# ARHGAP5 – Rho GTPase activating protein 5 in Gallus gallus

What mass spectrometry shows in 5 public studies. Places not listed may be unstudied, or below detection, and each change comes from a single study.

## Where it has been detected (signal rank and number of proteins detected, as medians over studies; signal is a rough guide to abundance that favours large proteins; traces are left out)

midbrain; rank 1900 of 5800 (1 study)
chondrogenic micromass culture; rank 2500 of 5900 (1 study)
bursa of Fabricius (Gallus gallus with Reticuloendotheliosis virus); rank 2900 of 5600 (1 study)
brain; rank 3900 of 6300 (1 study)

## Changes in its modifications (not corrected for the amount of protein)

S1175 phosphorylation (F1NG56): chicken embryos (blastoderm); 4 h incubation at 37.8 °C vs diapause: 1.3-fold higher (n=3)
S1220 phosphorylation (F1NG56): chicken embryos (blastoderm); 4 h incubation at 37.8 °C vs diapause: 1.5-fold higher (n=3)